**Usp24 Ubiquitin carboxyl-terminal hydrolase 24, Mus musculus [B1AY13] (entries 1 to 155 of 311)**

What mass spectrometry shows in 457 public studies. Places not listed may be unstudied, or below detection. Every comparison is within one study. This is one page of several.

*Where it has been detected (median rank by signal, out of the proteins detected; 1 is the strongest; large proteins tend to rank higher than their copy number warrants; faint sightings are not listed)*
- activated CD4+ T cells: no. 470 of 4600 (2 studies, 280 to 660)
- B16-F10 cells: no. 590 of 7400 (1 study)
- MH22a cells: no. 610 of 6300 (1 study)
- B cells: no. 660 of 6800 (2 studies, 270 to 1000)
- adipose tissue: no. 690 of 6500 (1 study)
- naive CD4+ T cells: no. 570 of 3800 (3 studies, 430 to 1800)
- blood myeloid cells: no. 730 of 6000 (1 study)
- ML-1 cells: no. 800 of 7000 (1 study)
- cortical astrocytes: no. 920 of 6500 (1 study)
- activated B cells: no. 1000 of 7800 (2 studies, 800 to 1300)
- embryo head: no. 1000 of 7400 (1 study)
- lymph node T cells: no. 1100 of 7000 (1 study)
- N9 microglia: no. 1000 of 6300 (1 study)
- spermatocytes: no. 1100 of 7000 (1 study)
- reticulocytes: no. 590 of 2000 (1 study)
- diaphragm: no. 1000 of 6100 (1 study)
- spleen B cells: no. 1100 of 5900 (2 studies, 910 to 1200)
- Th2 cells: no. 1200 of 7200 (2 studies, 610 to 1800)
- thalamus: no. 1400 of 8800 (1 study)
- cortical neurons (Mus musculus with West Nile virus): no. 1100 of 4800 (1 study)
- glomeruli: no. 1600 of 9700 (1 study)
- blood progenitor cells: no. 1600 of 8300 (1 study)
- lineage-negative bone marrow cells: no. 1200 of 4000 (1 study)
- CD4+ T cells: no. 1600 of 7100 (6 studies, 960 to 2500)
- naive CD8+ T cells: no. 1300 of 4700 (2 studies, 1100 to 1500)
- rectus femoris muscle: no. 1000 of 2700 (1 study)
- Ba/F3 cells: no. 1400 of 5300 (2 studies, 1300 to 1500)
- NSC-34 cells: no. 1600 of 6300 (1 study)
- gastric epithelial cells: no. 1300 of 4400 (1 study)
- testis: no. 1600 of 5900 (7 studies, 97 to 2000)
- MIN6 cells: no. 1500 of 5600 (2 studies, 1300 to 1800)
- bone marrow neutrophils: no. 1300 of 4200 (1 study)
- alveolar macrophages: no. 1300 of 4000 (1 study)
- spermatogonia: no. 1600 of 5900 (2 studies, 1500 to 1600)
- somites: no. 1800 of 7500 (1 study)
- activated splenocytes: no. 1500 of 5000 (1 study)
- anterior presomitic mesoderm: no. 1800 of 7500 (1 study)
- cortex: no. 1700 of 6700 (1 study)
- spinal cord stem cell cultures: no. 1500 of 4900 (1 study)
- E0771 cells: no. 1700 of 6000 (1 study)
- spleen: no. 1800 of 7000 (10 studies, middle half 1500 to 2500)
- Th17 cells: no. 1700 of 6000 (1 study)
- neocortex: no. 1600 of 5100 (1 study)
- preosteoclasts: no. 1600 of 5600 (1 study)
- triceps brachii muscle: no. 990 of 2000 (1 study)
- granulosa cells: no. 1300 of 3200 (1 study)
- podocytes: no. 1700 of 5500 (2 studies, 1400 to 1900)
- B16 cells: no. 1700 of 5600 (1 study)
- spinal cord neural stem cells: no. 1700 of 5400 (1 study)
- posterior presomitic mesoderm: no. 2000 of 7400 (1 study)
- round spermatids: no. 1800 of 6100 (2 studies, 1300 to 2300)
- prefrontal cortex: no. 1800 of 6200 (3 studies, 990 to 2800)
- lens fiber cells: no. 1100 of 2300 (1 study)
- cortical neurons: no. 1800 of 6000 (5 studies, 1200 to 3400)
- cortical GFP-negative cells: no. 1500 of 3900 (2 studies, 1300 to 1600)
- forebrain: no. 2100 of 7600 (1 study)
- MEF cells: no. 1700 of 5100 (1 study)
- mIMCD3 cells: no. 1800 of 5400 (1 study)
- ileum: no. 1500 of 3800 (2 studies, 1000 to 2000)
- preCFU-E bone marrow progenitors: no. 1600 of 4400 (1 study)
- quadriceps muscle: no. 1700 of 4700 (2 studies, 1600 to 1800)
- cardiac outflow tract: no. 2000 of 6200 (1 study)
- cytotoxic T cells: no. 2000 of 6600 (5 studies, 1800 to 2200)
- kidney: no. 1900 of 5700 (19 studies, middle half 1700 to 2500)
- CD8+ T cells: no. 2100 of 6800 (10 studies, middle half 1700 to 3000)
- distal colon: no. 2000 of 6000 (1 study)
- lung neutrophils: no. 1700 of 4200 (1 study)
- colon epithelial cells: no. 2200 of 6800 (3 studies, 980 to 3000)
- heart: no. 1800 of 4500 (17 studies, middle half 1200 to 2800)
- LM3 cells: no. 2000 of 5800 (1 study)
- γδT17 cells: no. 2100 of 6100 (1 study)
- LLC cells: no. 2000 of 5500 (1 study)
- liver sinusoidal endothelial cells: no. 2200 of 6500 (1 study)
- AML cells: no. 2000 of 5600 (1 study)
- NIH-3T3 cells: no. 2000 of 5700 (5 studies, 1200 to 3900)
- BV-2 cells: no. 2100 of 6000 (5 studies, 1100 to 3600)
- heart left ventricle: no. 1900 of 4700 (2 studies, 820 to 2900)
- skeletal muscle: no. 1600 of 3200 (12 studies, middle half 1100 to 2400)
- peritoneal mast cells: no. 1900 of 4700 (1 study)
- head: no. 2100 of 5800 (1 study)
- proximal colon: no. 2100 of 5900 (1 study)
- bone marrow pro/pre-B cells: no. 1800 of 4200 (1 study)
- natural killer cells: no. 1900 of 4600 (1 study)
- embryo: no. 2100 of 5700 (1 study)
- microglia: no. 2200 of 6100 (8 studies, middle half 1800 to 2400)
- IMG microglial cells: no. 2500 of 7700 (2 studies, 2200 to 2800)
- kidney glomerulus: no. 2700 of 8800 (1 study)
- liver: no. 2200 of 5400 (61 studies, middle half 1500 to 2800)
- bone marrow-derived macrophages: no. 2400 of 6300 (5 studies, 970 to 4200)
- primary neurons: no. 2800 of 9200 (1 study)
- pericytes: no. 2100 of 5000 (1 study)
- pancreatic islets: no. 2700 of 8400 (3 studies, 1900 to 3800)
- full-grown oocytes: no. 1800 of 3800 (2 studies, 1800 to 1900)
- spleen T cells: no. 1700 of 3300 (1 study)
- paw skin: no. 2500 of 6900 (2 studies, 1800 to 3300)
- bone marrow: no. 2400 of 6200 (3 studies, 1700 to 2900)
- MutuDC cells: no. 2500 of 6400 (1 study)
- muscle: no. 1800 of 3500 (2 studies, 1400 to 2200)
- immortalized macrophages: no. 2200 of 4900 (1 study)
- left atrium: no. 2300 of 5300 (2 studies, 2000 to 2500)
- neural stem cells: no. 2500 of 6500 (2 studies, 2300 to 2700)
- T cells: no. 2500 of 6100 (3 studies, 2400 to 3000)
- brain: no. 2400 of 5900 (31 studies, middle half 1900 to 2900)
- preMegE bone marrow progenitors: no. 2100 of 4200 (1 study)
- gastrocnemius muscle: no. 2000 of 4100 (3 studies, 1500 to 2100)
- right atrium: no. 2400 of 5500 (2 studies, 1900 to 2800)
- bEnd.3 cells: no. 2300 of 5300 (2 studies, 2100 to 2500)
- striatum: no. 2500 of 5800 (6 studies, 760 to 3000)
- hippocampus: no. 2300 of 4800 (23 studies, middle half 1700 to 2700)
- lung tumor: no. 2200 of 4400 (1 study)
- hypothalamus: no. 2600 of 6300 (5 studies, 1700 to 3200)
- mini-oocytes: no. 2600 of 6000 (1 study)
- subcutaneous adipose tissue: no. 3100 of 8700 (1 study)
- muscle stem cells: no. 2800 of 6900 (1 study)
- midbrain: no. 2400 of 5100 (1 study)
- immortalized bone marrow-derived macrophages: no. 2400 of 5400 (2 studies, 1300 to 3600)
- peritoneal exudate cells: no. 2300 of 4700 (1 study)
- mast cells: no. 2700 of 6600 (1 study)
- tenocytes: no. 2700 of 6200 (1 study)
- osteoclasts: no. 2000 of 3400 (1 study)
- visceral adipose tissue: no. 3200 of 8700 (1 study)
- hepatocytes: no. 3000 of 7700 (2 studies, 1800 to 4200)
- T-cell blasts: no. 2200 of 4100 (1 study)
- embryonic stem cells: no. 2600 of 5700 (15 studies, middle half 2100 to 3000)
- Hoxb8-derived neutrophils: no. 2200 of 3900 (1 study)
- embryonic fibroblasts: no. 2800 of 6600 (16 studies, middle half 1900 to 3500)
- tibialis anterior muscle: no. 1800 of 2800 (1 study)
- hippocampal neurons: no. 3000 of 7300 (2 studies, 2100 to 3800)
- corpus callosum: no. 2500 of 5100 (2 studies, 1900 to 3000)
- spinal cord macrophages: no. 3200 of 8400 (1 study)
- thymus: no. 3200 of 7900 (2 studies, 2900 to 3500)
- brown adipose tissue: no. 2400 of 4700 (7 studies, 540 to 3600)
- marginal zone B cells: no. 2500 of 4900 (1 study)
- splenic marginal zone B cells: no. 2500 of 4900 (1 study)
- cerebral cortex: no. 2900 of 6600 (9 studies, middle half 1800 to 3900)
- lens: no. 2000 of 3100 (2 studies, 1800 to 2200)
- RAW264.7 cells: no. 2600 of 5300 (3 studies, 2400 to 3800)
- lung: no. 2900 of 6300 (13 studies, middle half 2500 to 3300)
- induced regulatory T cells: no. 2300 of 3800 (1 study)
- retinal progenitor cells: no. 2600 of 4700 (1 study)
- pelvis: no. 2900 of 6100 (1 study)
- kidney tubules: no. 2900 of 6100 (2 studies)
- lung fibroblasts: no. 3200 of 7100 (1 study)
- cerebellum: no. 3000 of 6300 (6 studies, 890 to 3600)
- C2C12 cells: no. 3200 of 7200 (1 study)
- embryonic cerebral cortex: no. 3000 of 6200 (2 studies, 2900 to 3000)
- cortico-hippocampal neurons: no. 2400 of 3800 (1 study)
- liver endothelial cells: no. 2400 of 4100 (1 study)
- colon: no. 3300 of 7500 (5 studies, 1800 to 3800)
- right ventricle: no. 2700 of 4900 (3 studies, 2500 to 2900)
- mesangial cells: no. 2300 of 3500 (1 study)
- gastruloids: no. 2800 of 5000 (1 study)
- epididymal white adipose tissue: no. 3000 of 6200 (3 studies, 3000 to 3300)
- blood basophils: no. 2400 of 3700 (1 study)
- forearm bone: no. 3100 of 6400 (1 study)